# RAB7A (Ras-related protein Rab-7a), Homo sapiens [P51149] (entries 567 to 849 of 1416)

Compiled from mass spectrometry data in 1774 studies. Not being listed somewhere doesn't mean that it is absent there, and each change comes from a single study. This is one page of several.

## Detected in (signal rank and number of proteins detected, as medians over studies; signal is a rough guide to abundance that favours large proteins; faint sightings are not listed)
- NCI-H292 cells  #320 of 2000 (1 study)
- NCI-H1568 cells  #610 of 7200 (1 study)
- KGN cells  #460 of 4100 (3 studies, 290 to 540)
- MDA-MB-231 cells  #470 of 4200 (39 studies, middle half 340 to 640)
- pancreatic duct-like organoids  #520 of 5200 (2 studies, 370 to 670)
- DLD-1 cells  #450 of 3800 (9 studies, middle half 290 to 520)
- colon cancer cells  #570 of 6100 (1 study)
- OCI cells  #390 of 2900 (1 study)
- mesenchymal stem cells  #510 of 4800 (4 studies, 130 to 1500)
- esophagus  #390 of 2800 (6 studies, 270 to 930)
- P12-ICHIKAWA cells  #420 of 3300 (1 study)
- distal colon  #290 of 1600 (1 study)
- A549-hACE2 cells  #600 of 6700 (1 study)
- pancreatic tumor stroma  #320 of 1900 (1 study)
- PeTa cells  #450 of 3700 (1 study)
- osteosarcoma cells  #620 of 7100 (1 study)
- sputum  #280 of 1400 (4 studies, 240 to 410)
- metastatic pancreatic ductal adenocarcinoma tumor  #620 of 7000 (1 study)
- sensorimotor cortex  #420 of 3200 (1 study)
- terminal ileum  #290 of 1500 (1 study)
- alveoli  #280 of 1400 (1 study)
- 786-O cells  #300 of 1600 (3 studies, 290 to 340)
- MRC-5 cells (Homo sapiens with Simian adenovirus Y25 with Severe acute respiratory syndrome coronavirus 2)  #570 of 5900 (1 study)
- NCI-H2030 cells  #560 of 5600 (2 studies, 520 to 600)
- proximal colon  #300 of 1600 (1 study)
- WaGa cells (Homo sapiens with Merkel cell polyomavirus)  #480 of 4200 (1 study)
- CD8+ T cell clones  #400 of 2800 (1 study)
- adipose-derived stem cells  #420 of 3100 (1 study)
- nasal epithelium ALI culture  #490 of 4300 (1 study)
- epidermis  #340 of 2100 (4 studies, 220 to 530)
- surgical drain fluid  #310 of 1700 (1 study)
- UPMD2 cells  #420 of 3200 (1 study)
- AsPC-1 cells  #480 of 4000 (3 studies, 460 to 590)
- colon  #500 of 4300 (9 studies, middle half 400 to 590)
- HPDE cells  #380 of 2500 (1 study)
- A549-hACE2 cells (Homo sapiens with Severe acute respiratory syndrome coronavirus 2)  #620 of 6700 (1 study)
- MUTZ-3 cells  #490 of 4200 (1 study)
- UPMM3 cells  #430 of 3200 (1 study)
- frontal cortex  #450 of 3500 (6 studies, 230 to 580)
- KG-1a cells  #590 of 6000 (1 study)
- ileum  #450 of 3500 (1 study)
- organotypic epidermis  #620 of 6700 (1 study)
- iPSC-derived cardiomyocytes  #520 of 4600 (8 studies, middle half 430 to 660)
- adrenal medulla  #380 of 2400 (1 study)
- temporal lobe  #470 of 3800 (1 study)
- RPTEC/TERT1 cells  #440 of 3300 (2 studies, 440 to 450)
- MOLT-16 cells  #440 of 3400 (1 study)
- esophageal epithelium  #380 of 2500 (1 study)
- bronchial epithelial cells (Homo sapiens with Severe acute respiratory syndrome-related coronavirus)  #560 of 5400 (1 study)
- kidney  #420 of 3000 (9 studies, middle half 310 to 520)
- pluripotent stem cell-derived neurons  #490 of 4100 (1 study)
- lung  #440 of 3200 (10 studies, middle half 330 to 600)
- entorhinal cortex  #530 of 4800 (1 study)
- HSB-2 cells  #440 of 3300 (1 study)
- meningioma  #310 of 1600 (2 studies, 200 to 410)
- colorectal adenoma  #560 of 5200 (2 studies, 520 to 600)
- epidermal keratinocytes  #420 of 2900 (3 studies, 88 to 530)
- SW480 and SW620 cells  #470 of 3700 (1 study)
- SK-N-SH cells (Homo sapiens with West Nile virus)  #440 of 3200 (1 study)
- SD-1 cells  #590 of 5700 (1 study)
- NLF cells  #470 of 3600 (1 study)
- HFFF-TERT fibroblasts (Homo sapiens with Human betaherpesvirus 5)  #650 of 7000 (2 studies, 620 to 690)
- nasal epithelium ALI culture (Homo sapiens with Severe acute respiratory syndrome coronavirus 2)  #510 of 4300 (1 study)
- EBC-1 cells  #550 of 5000 (2 studies, 360 to 750)
- vagina (microbial community with Homo sapiens)  #180 of 520 (1 study)
- brainstem organoids  #430 of 3000 (1 study)
- hESC-derived organoids  #660 of 7200 (1 study)
- VM-Cub-1 cells  #380 of 2400 (1 study)
- NALM-6 cells  #710 of 8100 (1 study)
- myotubes  #400 of 2500 (3 studies, 230 to 620)
- SK-N-SH cells (Homo sapiens with Japanese encephalitis virus)  #450 of 3200 (1 study)
- triple-negative breast cancer cells  #380 of 2300 (1 study)
- OPM-2 cells  #710 of 8100 (1 study)
- maternal-fetal contact region  #280 of 1200 (1 study)
- liver microtissues  #290 of 1300 (1 study)
- colorectal cancer organoids  #540 of 4600 (4 studies, 110 to 990)
- iPS cells  #460 of 3400 (5 studies, 340 to 580)
- SK-N-SH cells  #460 of 3300 (1 study)
- small airway  #410 of 2600 (1 study)
- GP2d cells  #630 of 6200 (1 study)
- SeAx cells  #470 of 3500 (1 study)
- ascending colon  #380 of 2300 (1 study)
- EGI-1 cells  #610 of 5800 (1 study)
- GSC456 glioblastoma stem cells  #670 of 7000 (1 study)
- pelvis  #600 of 5400 (1 study)
- A-498 cells  #590 of 5300 (2 studies, 330 to 860)
- RS4;11 cells  #620 of 5800 (1 study)
- bronchial epithelial cells (Homo sapiens with Severe acute respiratory syndrome coronavirus 2)  #590 of 5400 (1 study)
- breast  #390 of 2300 (6 studies, 200 to 430)
- liver  #560 of 4700 (21 studies, middle half 460 to 710)
- HPAC cells  #400 of 2400 (3 studies, 210 to 550)
- BxPC-3 cells  #480 of 3300 (3 studies, 310 to 480)
- NCH82 cells  #420 of 2600 (1 study)
- ovarian clear cell carcinoma cells  #650 of 6100 (1 study)
- EOL-1 cells  #640 of 5900 (1 study)
- A549 cells (Homo sapiens with Simian adenovirus Y25 with Severe acute respiratory syndrome coronavirus 2)  #660 of 6400 (1 study)
- SEM cells  #750 of 8100 (1 study)
- mammary gland  #260 of 950 (1 study)
- lung alveoli  #340 of 1700 (1 study)
- Hs 578T cells  #630 of 5600 (2 studies, 180 to 1100)
- Patu-T cells  #440 of 2800 (1 study)
- breast lobules  #250 of 900 (1 study)
- iPSC-derived myoblasts  #630 of 5700 (1 study)
- CD8+ T cells  #410 of 2400 (4 studies, 220 to 510)
- arterial media  #220 of 670 (1 study)
- iPSC-derived cardioids  #570 of 4600 (1 study)
- Hep3B2.1-7 cells  #690 of 6600 (1 study)
- liver spheroids  #520 of 3700 (2 studies, 410 to 620)
- Merkel cell carcinoma xenograft tumor (Homo sapiens with Mus musculus)  #880 of 11000 (1 study)
- Ishikawa cells  #620 of 5400 (2 studies, 350 to 900)
- MM.1S cells  #640 of 5600 (8 studies, middle half 480 to 910)
- BT40 cells  #580 of 4600 (1 study)
- cytotrophoblast progenitor cells  #460 of 2900 (1 study)
- inner limiting membrane  #220 of 670 (1 study)
- subcutaneous adipose tissue  #480 of 3100 (4 studies, 140 to 660)
- differentiated SH-SY5Y cells  #310 of 1300 (1 study)
- naive T cells  #630 of 5400 (1 study)
- LUHMES cells  #590 of 4700 (2 studies, 390 to 800)
- A549-ACE2 cells  #650 of 5700 (3 studies, 510 to 1000)
- SW1710 cells  #440 of 2500 (1 study)
- Caki-2 cells  #400 of 2100 (2 studies, 350 to 440)
- CFPAC-1 cells  #410 of 2200 (2 studies, 400 to 410)
- HFFF2 cells (Homo sapiens with Human betaherpesvirus 5)  #720 of 6800 (1 study)
- KARPAS-45 cells  #510 of 3400 (1 study)
- left ventricle  #620 of 5000 (5 studies, 500 to 760)
- Burkitt lymphoma tumor  #610 of 4900 (1 study)
- endothelial cells  #450 of 2700 (2 studies, 280 to 630)
- dental pulp stem cells  #580 of 4400 (1 study)
- Ewing sarcoma xenograft tumors (Homo sapiens with Mus musculus)  #660 of 5600 (1 study)
- exocrine pancreas parenchyma  #440 of 2500 (1 study)
- H226 cells  #500 of 3100 (1 study)
- UT-7 cells  #680 of 5900 (1 study)
- UPMM2 cells  #480 of 3000 (1 study)
- colon mucosa  #540 of 3700 (4 studies, 310 to 660)
- bone marrow mesenchymal progenitor cells  #520 of 3500 (1 study)
- craniopharyngioma  #540 of 3600 (1 study)
- upper respiratory tract swabs (Homo sapiens with Severe acute respiratory syndrome coronavirus 2)  #310 of 1200 (1 study)
- urothelial tumoroids  #560 of 3800 (1 study)
- right atrial appendage  #570 of 3900 (1 study)
- infrarenal aorta  #440 of 2300 (1 study)
- epithelial cells  #480 of 2900 (1 study)
- RPMI-8226 cells  #630 of 4900 (3 studies, 360 to 700)
- mesangial cells  #750 of 6800 (1 study)
- prostate  #460 of 2500 (4 studies, 360 to 500)
- hematopoietic stem cells  #540 of 3500 (1 study)
- tumor  #720 of 6200 (1 study)
- iPSC-derived astrocytes (Homo sapiens with JC polyomavirus)  #800 of 7600 (1 study)
- KMS-34 cells  #620 of 4700 (1 study)
- MO3.13 cells  #390 of 1800 (4 studies, 250 to 1200)
- pancreatic β-like cell spheroids  #440 of 2400 (1 study)
- tonsil  #550 of 3600 (2 studies, 440 to 660)
- SU-DIPGXIII cells  #470 of 2600 (1 study)
- white matter  #410 of 2000 (6 studies, 220 to 670)
- Capan-2 cells  #450 of 2400 (3 studies, 390 to 570)
- glomerulus  #370 of 1600 (6 studies, 220 to 430)
- urinary bladder  #510 of 3100 (2 studies, 500 to 530)
- heart  #490 of 2800 (5 studies, 450 to 760)
- H1944 cells  #480 of 2700 (1 study)
- prostate tumor xenograft  #360 of 1500 (1 study)
- amniotic fluid cells  #440 of 2200 (2 studies, 110 to 770)
- skin  #390 of 1800 (15 studies, middle half 320 to 470)
- VL-17A cells  #730 of 6100 (1 study)
- dorsolateral prefrontal cortex  #500 of 2800 (1 study)
- choroid plexus organoids  #750 of 6300 (1 study)
- RC-K8 cells  #840 of 7800 (1 study)
- RPE1 cells  #520 of 3000 (5 studies, 200 to 1200)
- iPSC-derived skeletal muscle cells  #320 of 1200 (1 study)
- CD3+ T cells  #530 of 3100 (1 study)
- A549 cells (Homo sapiens with Influenza B virus)  #690 of 5300 (1 study)
- pancreas  #570 of 3600 (6 studies, 350 to 680)
- A549-ACE2 cells (Homo sapiens with Severe acute respiratory syndrome-related coronavirus)  #720 of 5700 (1 study)
- lymphoblastoid cells  #580 of 3600 (2 studies, 450 to 700)
- colon organoids  #560 of 3300 (3 studies, 450 to 590)
- regulatory T cells  #530 of 3100 (1 study)
- endometrium  #600 of 4000 (1 study)
- melanoma tumor  #500 of 2700 (1 study)
- RT-112 cells  #490 of 2600 (2 studies, 290 to 680)
- Huh7 xenograft tumor (Homo sapiens with Mus musculus)  #640 of 4400 (1 study)
- fibroblastic foci  #430 of 2000 (2 studies, 410 to 450)
- dermal interstitial fluid  #350 of 1300 (1 study)
- HPAF-II cells  #600 of 3800 (2 studies, 490 to 710)
- skull  #630 of 4200 (2 studies, 530 to 740)
- LP-1 cells  #880 of 8100 (1 study)
- femoral artery  #590 of 3600 (1 study)
- ileal surface epithelium  #320 of 1100 (1 study)
- cardiac organoids  #710 of 5200 (2 studies, 670 to 750)
- ERα-CALUX cells  #680 of 4700 (1 study)
- motor cortex  #540 of 3000 (1 study)
- induced regulatory T cells  #580 of 3500 (1 study)
- endometrial stromal cells  #350 of 1300 (1 study)
- ocular surface  #400 of 1600 (1 study)
- gastric tumor tissue immune cells  #400 of 1600 (1 study)
- diffuse intrinsic pontine glioma cells  #510 of 2600 (1 study)
- skeletal muscle organoids  #300 of 920 (1 study)
- A549-ACE2 cells (Homo sapiens with Severe acute respiratory syndrome coronavirus 2)  #750 of 5700 (3 studies, 500 to 1100)
- mature scar  #380 of 1400 (1 study)
- memory T cells  #740 of 5500 (1 study)
- pancreatic stellate cells  #520 of 2800 (2 studies, 170 to 880)
- NUGC cells  #480 of 2200 (1 study)
- drain fluid  #380 of 1500 (1 study)
- conventional CD4+ T cells  #550 of 3000 (1 study)
- primary hepatocytes  #700 of 4900 (3 studies, 480 to 770)
- peripheral blood leukocytes  #640 of 4100 (1 study)
- JeKo-1 cells  #750 of 5500 (1 study)
- BeWo b30 cells  #640 of 4000 (1 study)
- amygdala  #420 of 1700 (1 study)
- pancreatic islets  #690 of 4700 (3 studies, 200 to 750)
- dental pulp  #300 of 870 (1 study)
- tear fluid  #530 of 2700 (6 studies, 460 to 770)
- intervertebral disc (Homo sapiens with Mycobacterium tuberculosis)  #380 of 1400 (1 study)
- A549 cells (Homo sapiens with Severe acute respiratory syndrome coronavirus 2)  #660 of 4100 (4 studies, 430 to 960)
- skin dermal-epidermal junction  #310 of 920 (1 study)
- right atrium  #750 of 5200 (2 studies, 640 to 860)
- vestibular schwannoma  #240 of 530 (1 study)
- endometrial organoids  #340 of 1100 (1 study)
- H1688 cells  #490 of 2200 (1 study)
- HaCaT cells  #490 of 2200 (10 studies, middle half 380 to 630)
- oral squamous cell carcinoma tissue  #430 of 1700 (1 study)
- mural thrombus  #440 of 1700 (1 study)
- skin epidermis  #160 of 240 (1 study)
- MD55A3 cells  #920 of 7700 (1 study)
- left atrium  #770 of 5300 (1 study)
- bone marrow reticulocytes  #440 of 1700 (1 study)
- dermis  #500 of 2300 (3 studies, 450 to 850)
- heart left ventricle  #590 of 3100 (5 studies, 520 to 840)
- myoblasts (Homo sapiens with Zika virus)  #610 of 3300 (1 study)
- HFFF2 cells  #870 of 6700 (1 study)
- nasal mucosa  #530 of 2400 (2 studies, 440 to 620)
- activated CD4+ T cells  #630 of 3400 (1 study)
- myoblasts  #560 of 2700 (2 studies, 500 to 620)
- blood  #500 of 2200 (2 studies, 460 to 540)
- LNCaP AI cells  #880 of 6700 (1 study)
- thymus  #600 of 3100 (1 study)
- coronary artery endothelial cells  #680 of 3900 (4 studies, 430 to 1100)
- meninges  #570 of 2800 (2 studies, 460 to 680)
- trigeminal ganglion  #520 of 2300 (1 study)
- hepatocytes  #660 of 3500 (7 studies, 520 to 860)
- SW48 cells  #640 of 3400 (1 study)
- gingiva  #420 of 1400 (1 study)
- sperm  #710 of 4000 (7 studies, 380 to 840)
- pancreatic stroma  #500 of 2000 (1 study)
- cartilage chondrocytes  #620 of 3100 (1 study)
- saliva  #320 of 810 (8 studies, middle half 260 to 390)
- tubulointerstitium  #400 of 1300 (1 study)
- WM-266-4 cells  #560 of 2500 (1 study)
- epidermis of skin equivalent  #680 of 3700 (1 study)
- bone marrow plasma cells  #800 of 4900 (2 studies, 570 to 1000)
- SUIT-2.028 cells  #470 of 1700 (1 study)
- Purkinje cells  #660 of 3400 (1 study)
- Caki-1 cells  #530 of 2200 (3 studies, 360 to 670)
- oocytes  #500 of 1900 (1 study)
- peripheral nerve  #240 of 450 (1 study)
- MDA-MB-436 cells  #460 of 1600 (1 study)
- SUIT-2 cells  #550 of 2300 (2 studies, 500 to 600)
- synovial fibroblasts  #540 of 2200 (3 studies, 150 to 780)
- mammary epithelial and breast cancer cell lines  #760 of 4300 (1 study)
- chorionic villi  #390 of 1100 (2 studies, 350 to 430)
- gastric tumor stroma  #460 of 1500 (1 study)
- skeletal muscle fibers  #540 of 2200 (7 studies, 370 to 1200)
- HFE cells  #480 of 1700 (1 study)
- C3A cells  #690 of 3400 (1 study)
- GAMG cells  #980 of 7000 (2 studies, 430 to 1500)
- vertebra bone marrow  #870 of 5400 (1 study)
- T2 cells  #810 of 4700 (1 study)
- lung airway cells  #460 of 1500 (1 study)
- skeletal muscle  #560 of 2100 (16 studies, middle half 440 to 700)
- sural nerve  #360 of 920 (1 study)
- LM2 cells  #1000 of 7400 (1 study)
- lens  #360 of 880 (2 studies, 320 to 400)
- HCT-15 cells  #930 of 5900 (2 studies, 300 to 1600)
- A549 cells (Homo sapiens with Human adenovirus C serotype 5)  #910 of 5600 (1 study)
- HEK293T cells (Homo sapiens with Severe acute respiratory syndrome coronavirus 2)  #880 of 5200 (1 study)
- visceral adipose tissue  #590 of 2300 (3 studies, 330 to 640)
- interventricular septum  #920 of 5400 (1 study)
- thyroid  #550 of 1900 (3 studies, 390 to 1300)
- H9 embryonic stem cells  #840 of 4600 (1 study)
- nasal secretions  #470 of 1400 (1 study)
- decidua  #550 of 1900 (1 study)
- HCC38 cells  #390 of 960 (1 study)
- metastatic tumor  #580 of 2100 (1 study)
- AMO-1 cells  #800 of 3900 (2 studies, 540 to 1100)
- Hs 766T cells  #630 of 2400 (2 studies, 420 to 840)
- Hs68 cells  #440 of 1200 (1 study)